Proteome of copper-limited Nitrososphaera viennensis cultures [1-240 of 1201]

Nitrososphaera viennensis is a soil ammonia-oxidizing archaeon whose ammonia monooxygenase and electron-transport enzymes depend on copper. Pure cultures were grown for about two weeks with TETA, a chelator that binds Cu2+ and makes it nearly unavailable, which slows ammonia oxidation and growth. Whole-cell proteins were extracted from the filtered biomass and measured by label-free mass spectrometry.

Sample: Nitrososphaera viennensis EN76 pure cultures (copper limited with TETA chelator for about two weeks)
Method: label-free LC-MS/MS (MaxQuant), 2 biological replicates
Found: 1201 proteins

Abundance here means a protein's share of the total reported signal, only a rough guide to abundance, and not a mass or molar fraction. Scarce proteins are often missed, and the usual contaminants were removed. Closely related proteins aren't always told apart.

NVIE_010650, Uncharacterized protein	5%
ef1a, Elongation factor 1-alpha	4%
NVIE_014250, Uncharacterized protein	4%
ths5, Archaeal thermosome	2.5%
thsA, Archaeal thermosome	2.4%
NVIE_1457, Uncharacterized protein	2.4%
sodA, Superoxide dismutase	1.9%
NVIE_016740, Uncharacterized protein	1.8%
hsp20-4, Heat shock protein Hsp20	1.3%
atpA, V-type ATP synthase alpha chain	1.3%
NVIE_018880, Zinc-ribbon domain-containing protein	1.3%
NVIE_020610, 4Fe-4S ferredoxin iron-sulfur binding domain protein	1.2%
cdc48-6, AAA family ATPase, CDC48 subfamily protein	1.1%
dps3, Ferritin, Dps family protein	1.1%
atpB, V-type ATP synthase beta chain	0.9%
NVIE_025150, Putative glyoxalase/bleomycin resistance protein/dioxygenase	0.79%
psmA1, Proteasome endopeptidase complex	0.66%
adh4, Putative NAD-dependent alcohol dehydrogenase	0.65%
NVIE_014490, DUF1428 domain-containing protein	0.62%
rpoA, DNA-directed RNA polymerase subunit A	0.61%
cas7-1, Putative CPISPR-associated protein Cas7	0.59%
NVIE_003120, CoA-binding protein	0.57%
fusA, Elongation factor 2	0.56%
NVIE_003690, TRAM domain-containing protein	0.56%
gdhA, Glutamate dehydrogenase	0.55%
NVIE_012510, Putative digeranylgeranylglycerophospholipid reductase	0.54%
NVIE_029540, Putative transcriptional regulator, AsnC family	0.5%
mut, Methylmalonyl-CoA mutase, large subunit	0.48%
adh2, NAD-dependent alcohol dehydrogenase	0.46%
NVIE_014550, Nitrogen regulatory protein P-II	0.45%
NVIE_007970, Putative FAD/NAD(P)-binding oxidoreductase	0.45%
amoB, Ammonia monooxygenase subunit B	0.45%
NVIE_019250, Multicopper oxidase type 3	0.45%
NVIE_011960, Uncharacterized aminotransferase OR putativesoluble hydrogenase, small subunit	0.44%
ilvC, Ketol-acid reductoisomerase (NADP(+))	0.44%
accB, Acetyl-CoA/ propionyl-CoA carboxylase, carboxyltransferase subunit	0.44%
NVIE_008220, Putative Mg-chelatase subunit	0.43%
sdr-1, Glucose/ribitol dehydrogenase family protein	0.43%
argC, Putative	0.42%
dnaK, Chaperone protein DnaK	0.42%
glyA, Serine hydroxymethyltransferase	0.42%
rpl7ae, 50S ribosomal protein L7Ae	0.41%
NVIE_014570, Nitrogen regulatory protein P-II	0.41%
ilvD, Dihydroxy-acid dehydratase	0.41%
rpl4p, 50S ribosomal protein L4p	0.41%
NVIE_013750, Alkyl hydroperoxide reductase	0.41%
rpoB, DNA-directed RNA polymerase subunit beta	0.41%
nirK, Putative copper-containing nitrite reductase	0.41%
NVIE_024650, Acetyl-CoA synthetase (ADP-forming)	0.4%
mdh, Malate dehydrogenase	0.4%
fbp, Bifunctional fructose-1,6-bisphosphatase	0.4%
NVIE_014340, Uncharacterized protein	0.39%
asd, Aspartate-semialdehyde dehydrogenase	0.39%
rps4e, 30S ribosomal protein S4e	0.38%
rps2p, 30S ribosomal protein S2	0.37%
NVIE_020330, Acetoacetyl-CoA thiolase	0.37%
accC, Acetyl-CoA/propionyl-CoA carboxylase, biotin carboxylation subunit	0.35%
guaB, Inosine-5-monophosphate dehydrogenase	0.34%
NVIE_015060, Luciferase-like monooxygenase family protein	0.34%
NVIE_005330, Uncharacterized protein	0.34%
NVIE_017160, 4-hydroxybutyryl-CoA dehydratase	0.33%
NVIE_028610, Methylmalonyl-CoA epimerase	0.33%
rps3ae, 30S ribosomal protein S3ae	0.32%
NVIE_012080, Peptidyl-prolyl cis-trans isomerase	0.32%
rps19e, 30S ribosomal protein S19e	0.31%
NVIE_013000, SnoaL-like domain-containing protein	0.31%
dnaG, DNA primase DnaG	0.29%
icd, Putative isocitrate/isopropylmalate dehydrogenase	0.28%
rps5p, 30S ribosomal protein S5p	0.27%
NVIE_023810, Putative 4Fe-4S ferredoxin iron-sulfur binding domain protein	0.27%
ecx2, Exosome complex component Rrp42	0.27%
NVIE_027330, UDP-glucose/GDP-mannose family dehydrogenase	0.27%
rpl30p, 50S ribosomal protein L30	0.26%
ino, Myo-inositol-1-phosphate synthase	0.26%
fabG, 3-oxoacyl-(Acyl-carrier-protein) reductase	0.25%
hisG, ATP phosphoribosyltransferase	0.25%
apgM, 2,3-bisphosphoglycerate-independent phosphoglycerate mutase	0.25%
NVIE_003830, Putative glyoxalase/bleomycin resistance protein/dioxygenase	0.24%
hemL1, Glutamate-1-semialdehyde 2,1-aminomutase	0.24%
gap, Putative glyceraldehyde-3-phosphate dehydrogenase, phosphorylating	0.24%
ahcY1, Adenosylhomocysteinase	0.24%
rpl10p, 50S ribosomal protein L10	0.24%
NVIE_026960, Uncharacterized protein	0.24%
NVIE_013340, Nitrogen regulatory protein P-II	0.23%
ecx1, Exosome complex component Rrp41	0.23%
atpD, V-type ATP synthase subunit D	0.23%
rpl1p, 50S ribosomal protein L1	0.23%
NVIE_028870, 3-demethylubiquinone-9 3-methyltransferase	0.23%
atpE, V-type proton ATPase subunit E	0.23%
NVIE_021110, Putative aspartokinase	0.23%
rpoD, DNA-directed RNA polymerase, subunit D	0.23%
NVIE_014310, Copper resistance protein CopC/CopD	0.23%
eIF-5A, Translation initiation factor 5A	0.23%
rpoK, DNA-directed RNA polymerase subunit K	0.22%
NVIE_0132, Putative signal transduction response regulator, receiver domain	0.22%
NVIE_006170, Putative GTP binding protein	0.22%
psmB2, Proteasome subunit beta	0.21%
NVIE_027300, Uncharacterized protein	0.21%
pckA, Phosphoenolpyruvate carboxykinase (ATP)	0.21%
NVIE_006480, Arcadin 1 domain-containing protein	0.21%
NVIE_020970, Uncharacterized protein	0.2%
NVIE_029480, 2:oxoacid-ferredoxin oxidoreductase, fused alpha and gamma subunit	0.2%
NVIE_021810, Uncharacterized protein	0.2%
rpl3p, 50S ribosomal protein L3p	0.2%
tbp, TATA-box-binding protein	0.2%
NVIE_021780, Uncharacterized protein	0.2%
NVIE_023640, Putative inosine-5-monophosphate dehydrogenase	0.2%
NVIE_028570, CARDB domain-containing protein	0.19%
albA, DNA/RNA-binding protein Alba	0.19%
argG, Argininosuccinate synthase	0.19%
argB, Putative	0.19%
rps15p, 30S ribosomal protein S15	0.19%
metK, Methionine adenosyltransferase	0.19%
NVIE_026250, Deoxyribonuclease/rho motif related TRAM protein	0.19%
NVIE_029280, Nucleoside diphosphate kinase	0.19%
ppa, Inorganic pyrophosphatase	0.18%
NVIE_008340, 3-hydroxybutyryl-CoA dehydratase	0.18%
accA, Biotin carboxyl carrier protein of putative acetyl-CoA/ propionyl-CoA carboxylase	0.18%
NVIE_004300, Putative snRNP Sm-like protein	0.18%
thi4, Thiamine thiazole synthase	0.18%
rps3p, 30S ribosomal protein S3	0.18%
rps17p, 30S ribosomal protein S17	0.18%
rps7, 30S ribosomal protein S7	0.18%
NVIE_027600, Putative polyketide cyclase/dehydrase	0.18%
NVIE_029960, Putative transcriptional regulator, AsnC family	0.18%
rps8e, 30S ribosomal protein S8e	0.18%
tfb1, Transcription initiation factor IIB	0.17%
aniA, Multicopper oxidase type 3	0.17%
psmB1, Proteasome subunit beta	0.17%
NVIE_008100, Putative myo-inositol-1-phosphate synthase	0.17%
NVIE_024360, Putative transcriptional regulator, AsnC family	0.17%
mptE, 6-hydroxymethyl-7,8-dihydropterin pyrophosphokinase	0.17%
aroGFH, 2-amino-3,7-dideoxy-D-threo-hept-6-ulosonate synthase	0.17%
pdxT, Pyridoxal 5-phosphate synthase subunit PdxT	0.17%
atpC, Archaeal A1A0-type ATP synthase, subunit C	0.17%
rps13p, 30S ribosomal protein S13	0.17%
NVIE_029640, Voltage-gated potassium channel beta subunit family protein	0.17%
glnA2, Glutamate-ammonia ligase / glutamine synthetase	0.16%
rpl6p, 50S ribosomal protein L6	0.16%
NVIE_029150, Putative transcriptional regulator, AsnC family	0.16%
rpl15p, 50S ribosomal protein L15	0.16%
NVIE_012200, 40-residue YVTN family beta-propeller repeat protein	0.16%
rpl14p, 50S ribosomal protein L14	0.16%
argD1, Acetylornithine and succinylornithine aminotransferase	0.15%
eno, Enolase	0.15%
NVIE_000230, Putative ribosome maturation protein SDO1	0.15%
pepA, Probable cytosol aminopeptidase	0.15%
NVIE_023850, Putative PLP-dependent glutamine-scyllo-inositol transaminase	0.14%
rps9p, 30S ribosomal protein S9	0.14%
cas7-2, Putative CRISPR-associated protein Cas7	0.14%
trxA1, Putative thioredoxin	0.14%
rpl18p, 50S ribosomal protein L18	0.14%
NVIE_029490, 2:oxoacid-ferredoxin oxidoreductase, beta subunit	0.14%
rpl22p, 50S ribosomal protein L22	0.14%
rps4p, 30S ribosomal protein S4	0.14%
NVIE_013950, Uncharacterized protein	0.14%
NVIE_022540, Putative Sm-like ribonucleoprotein, core (Modular protein)	0.14%
NVIE_001500, Uncharacterized protein	0.14%
NVIE_000010, Peptidase	0.13%
NVIE_018500, Putative oxidoreductase, short chain dehydrogenase/reductase family	0.13%
thrS, Threonine--tRNA ligase	0.13%
rps19p, 30S ribosomal protein S19P	0.13%
pyrG, CTP synthase	0.13%
NVIE_010920, Hydroxyacyl-CoA dehydrogenase	0.13%
NVIE_025130, Putative rhodanese sulfurtransferase	0.13%
NVIE_012190, Uncharacterized protein	0.12%
sucC, Succinyl-CoA ligase (ADP-forming) beta subunit	0.12%
NVIE_027500, Putative NADPH-dependent F420 reductase	0.12%
NVIE_018980, Putative NAD-dependent alcohol dehydrogenase	0.12%
rps24e, Putative 30S ribosomal protein S24e	0.12%
NVIE_027550, Putative blue (Type 1) copper domain protein	0.12%
NVIE_016370, 2-hydroxyacid dehydrogenase	0.12%
NVIE_006880, DUF541 domain-containing protein	0.12%
pcn, DNA polymerase sliding clamp	0.12%
gabD, Succinate-semialdehyde dehydrogenase	0.12%
ths2, Archaeal thermosome subunit	0.12%
NVIE_002170, Putative peptidyl-prolyl cis-trans isomerase	0.12%
NVIE_029620, Putative chlorite dismutase	0.12%
NVIE_017460, Putative pre-mRNA processing ribonucleoprotein, snoRNA-binding domain	0.12%
NVIE_012560, Putative PAPS reductase	0.12%
NVIE_020320, Putative nucleic-acid-binding protein	0.11%
NVIE_002240, Uncharacterized protein	0.11%
NVIE_023720, Luciferase-like monooxygenase family protein	0.11%
NVIE_028580, ABC efflux transporter, ATP-binding protein	0.11%
NVIE_020280, Putative anaerobic ribonucleoside-triphosphate reductase	0.11%
sufC, Putative FeS assembly ATPase SufC	0.11%
NVIE_027580, Putative iron-containing alcohol dehydrogenase	0.11%
cdc48-1, AAA family ATPase, CDC48 subfamily	0.11%
rpoE, DNA-directed RNA polymerase, subunit E	0.11%
NVIE_003940, CBS domain-containing protein	0.11%
NVIE_003770, Iron-sulfur cluster carrier protein	0.11%
NVIE_004690, Uncharacterized protein	0.11%
NVIE_017520, LemA family protein	0.11%
NVIE_013300, Uncharacterized protein	0.11%
NVIE_014030, LOR/SDH bifunctional protein	0.11%
rps6e, 30S ribosomal protein S6e	0.11%
NVIE_011380, Uncharacterized protein	0.1%
NVIE_019900, Uncharacterized protein	0.1%
lysX2, Lysine biosynthesis enzyme	0.1%
leuD2, 3-isopropylmalate dehydratase small subunit	0.1%
dps5, Putative ferritin, Dps family protein	0.1%
rpl32e, 50S ribosomal protein L32e	0.1%
albA2, DNA/RNA-binding protein Alba	0.1%
ilvE1, Branched-chain-amino-acid aminotransferase	0.1%
NVIE_018390, Putative membrane alanyl aminopeptidase	0.099%
aspS1, Aspartate--tRNA(Asp) ligase	0.099%
NVIE_025170, Uncharacterized protein	0.098%
NVIE_003330, Putative streptogramin lyase	0.098%
NVIE_004460, Putative isocitrate lyase /carboxyphosphonoenolpyruvate phosphonomutase	0.097%
argD2, Acetylornithine aminotransferase	0.096%
NVIE_014050, Stomatin-like protein	0.095%
rpl18e, 50S ribosomal protein L18e	0.095%
NVIE_020100, Uncharacterized protein	0.095%
ureC1, Urease subunit alpha	0.094%
guaA, GMP synthase [glutamine-hydrolyzing]	0.093%
sir, Putative ferredoxin-dependent sulfite reductase	0.093%
NVIE_028470, RNA-binding protein	0.093%
NVIE_006340, Putative signal transduction protein with CBS domains	0.092%
rocA, 1-pyrroline-5-carboxylate dehydrogenase	0.092%
NVIE_011300, Putative 2-alkenal reductase	0.091%
sufA, Fe-S cluster assembly protein sufA	0.091%
NVIE_023410, Roadblock/LAMTOR2 domain-containing protein	0.09%
NVIE_012550, Uncharacterized protein	0.09%
NVIE_018270, Uncharacterized protein	0.09%
ytsJ, NAD(P)-dependent malic enzyme	0.09%
leuC2, 3-isopropylmalate dehydratase large subunit	0.089%
fixC, Putative FAD-dependent, fixCX-like electron-transfer flavoprotein	0.089%
NVIE_017150, Putative glyoxalase/bleomycin resistance domain protein	0.088%
rpl24p, 50S ribosomal protein L24	0.087%
sucD, Succinate--CoA ligase	0.087%
rpl10e, 50S ribosomal protein L10e	0.086%
fni, Isopentenyl-diphosphate delta-isomerase	0.086%
aco, Aconitate hydratase	0.086%
NVIE_006610, UPF0147 protein NVIE_006610	0.086%
glyS, Glycine--tRNA ligase	0.085%
NVIE_013770, Nickel pincer cofactor biosynthesis protein LarC	0.085%
NVIE_007550, Transcription regulator, TrmB	0.084%
lysX1, Alpha-aminoadipate lysW ligase LysX	0.084%
pgk, Phosphoglycerate kinase	0.083%
map, Methionine aminopeptidase	0.083%

Elongation factor 1-alpha, the two thermosome chaperonin subunits, superoxide dismutase, a small heat shock protein and the V-type ATP synthase subunits sit near the top, alongside several uncharacterized proteins. Copper enzymes are still well represented, including ammonia monooxygenase subunit B, a putative copper-containing nitrite reductase and the multicopper oxidase NVIE_019250.